# Cat fecal metabolites after 21 days of clindamycin with a placebo compared with baseline

Healthy research cats received 75 mg clindamycin by mouth once daily for three weeks, each dose followed by an empty placebo capsule. Feces collected over the last three days of treatment were pooled per cat and compared with the same group's baseline feces by GC-TOF mass spectrometry. Clindamycin suppresses many anaerobic gut bacteria that ferment carbohydrate and transform bile acids and dietary phenolics.

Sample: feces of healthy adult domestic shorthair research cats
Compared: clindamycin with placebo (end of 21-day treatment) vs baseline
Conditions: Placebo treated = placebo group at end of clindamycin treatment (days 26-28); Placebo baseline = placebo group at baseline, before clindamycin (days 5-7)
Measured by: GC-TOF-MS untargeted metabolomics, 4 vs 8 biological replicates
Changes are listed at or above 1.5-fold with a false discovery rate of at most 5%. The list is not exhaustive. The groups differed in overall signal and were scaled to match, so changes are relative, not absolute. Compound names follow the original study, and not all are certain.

Of 247 compounds tested, 36 were higher and 41 lower in “Placebo treated” than in “Placebo baseline”.

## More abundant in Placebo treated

| name | fold change | same direction in |
| --- | --- | --- |
| Raffinose | 240-fold | 4/4 |
| Galactinol | 62-fold | 4/4 |
| Isomaltose | 58-fold | 4/4 |
| Melezitose | 56-fold | 4/4 |
| Lactamide | 34-fold | 4/4 |
| Sucrose | 30-fold | 4/4 |
| Lactic acid | 24-fold | 4/4 |
| Melibiose | 17-fold | 4/4 |
| Guanosine | 14-fold | 4/4 |
| Maltotriitol | 13-fold | 4/4 |
| Palatinitol | 12-fold | 4/4 |
| 1-Kestose | 11-fold | 4/4 |
| Inosine | 9.4-fold | 4/4 |
| Maltitol | 9.4-fold | 4/4 |
| Gluconic acid | 9.3-fold | 4/4 |
| Glycerol 3-galactoside | 8.7-fold | 4/4 |
| 2-Pyrrolidinone | 8.5-fold | 4/4 |
| 1,3-Propanediol | 8.3-fold | 4/4 |
| Cystine | 7.6-fold | 4/4 |
| 4-Aminobutyric acid | 7.5-fold | 4/4 |
| Gentiobiose | 6.7-fold | 4/4 |
| Mannosylglycerate | 5.6-fold | 4/4 |
| Maltotriose | 5.4-fold | 4/4 |
| Galactonic acid | 4.9-fold | 4/4 |
| 2,8-Dihydroxyquinoline | 4.3-fold | 4/4 |
| N-Acetylputrescine | 4.2-fold | 4/4 |
| Ornithine | 3.6-fold | 4/4 |
| myo-Inositol | 3.4-fold | 4/4 |
| Palmitic acid | 3.1-fold | 4/4 |
| Pyruvic acid | 3-fold | 4/4 |
| Cysteine | 2.9-fold | 4/4 |
| Sorbitol | 2.9-fold | 4/4 |
| Acetophenone | 2.4-fold | 4/4 |
| 2,5-Dihydroxypyrazine | 2.4-fold | 4/4 |
| Myristic acid | 2.4-fold | 4/4 |
| Pyroglutamic acid | 2.3-fold | 4/4 |

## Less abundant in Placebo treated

| molecule | fold change | same direction in |
| --- | --- | --- |
| 3-(3-Hydroxyphenyl)propionic acid | 500-fold | 4/4 |
| Deoxycholic acid | 89-fold | 4/4 |
| Piperidone | 36-fold | 4/4 |
| Xanthine | 12-fold | 4/4 |
| Ferulic acid | 11-fold | 4/4 |
| Thymidine | 9.8-fold | 4/4 |
| 3-(4-Hydroxyphenyl)propionic acid | 7.8-fold | 4/4 |
| N-Acetylaspartic acid | 7.4-fold | 4/4 |
| Orotic acid | 7.4-fold | 4/4 |
| 4-Hydroxyphenylacetic acid | 7.3-fold | 4/4 |
| Indole-3-acetic acid | 6.3-fold | 4/4 |
| 3-Hydroxyphenylacetic acid | 6.3-fold | 4/4 |
| 3-Hydroxy-3-methylglutaric acid | 6.1-fold | 4/4 |
| 2,4-Diaminobutyric acid | 6.1-fold | 4/4 |
| Urocanic acid | 5.3-fold | 4/4 |
| Citric acid | 4.9-fold | 4/4 |
| Fructose | 4.9-fold | 4/4 |
| N-Acetylgalactosamine | 4.8-fold | 4/4 |
| Tyrosine | 4.7-fold | 4/4 |
| 2,3-Dihydroxybutanoic acid | 4.6-fold | 4/4 |
| Phosphoethanolamine | 4.1-fold | 4/4 |
| Glutaric acid | 4-fold | 4/4 |
| Uracil | 4-fold | 4/4 |
| 6-Hydroxynicotinic acid | 3.9-fold | 4/4 |
| 4-Hydroxybenzoic acid | 3.9-fold | 4/4 |
| Pseudouridine | 3.6-fold | 4/4 |
| Norvaline | 3.4-fold | 4/4 |
| Adenine | 3.1-fold | 4/4 |
| Tyrosol | 3-fold | 4/4 |
| Indole-3-lactic acid | 2.8-fold | 4/4 |
| Malic acid | 2.7-fold | 4/4 |
| 3,4-Dihydroxyphenylacetic acid | 2.7-fold | 4/4 |
| Glutamic acid | 2.6-fold | 4/4 |
| Proline | 2.6-fold | 4/4 |
| Lysine | 2.6-fold | 4/4 |
| 3,4-Dihydroxybenzoic acid | 2.5-fold | 4/4 |
| Glycine | 2.4-fold | 4/4 |
| Threitol | 2.4-fold | 4/4 |
| Guanine | 2.3-fold | 4/4 |
| Citrulline | 2.3-fold | 4/4 |
| 2-Deoxytetronic acid | 1.9-fold | 4/4 |

Dietary sugars and oligosaccharides rise, including raffinose, sucrose, melezitose and 1-kestose, and lactic acid rises too. This is consistent with reduced bacterial fermentation in the colon. Deoxycholic acid, a secondary bile acid formed by bacterial 7-alpha-dehydroxylation, falls steeply. So do microbial phenolic acids such as 3-(3-hydroxyphenyl)propionic acid, and the microbial tryptophan metabolite indole-3-acetic acid. Cats that stopped treatment early because of severe gastrointestinal signs are not represented in the treated group.